Sus scrofa Latent transforming growth factor beta binding protein 1 (LTBP1) [A0A286ZWQ1]

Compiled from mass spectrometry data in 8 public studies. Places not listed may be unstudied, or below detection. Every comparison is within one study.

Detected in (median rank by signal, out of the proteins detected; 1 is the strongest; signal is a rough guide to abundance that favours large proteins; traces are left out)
anterior pituitary cells: #1400 of 6400 (1 study)
artery: #1000 of 2100 (1 study)
lung: #1600 of 4600 (1 study)
pituitary gland: #3400 of 6400 (1 study)
endometrium: #3300 of 5100 (1 study)
right atrium: #3500 of 5200 (1 study)

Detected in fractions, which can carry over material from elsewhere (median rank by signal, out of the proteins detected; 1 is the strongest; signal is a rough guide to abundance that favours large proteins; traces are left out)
breast, decellularized extracellular matrix: #170 of 1300 (1 study)
seminal plasma, extracellular vesicles: #360 of 1200 (1 study)

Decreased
decellularized stomach extracellular matrix from pigs | adult pig vs piglet source tissue | 3.8× (n=3)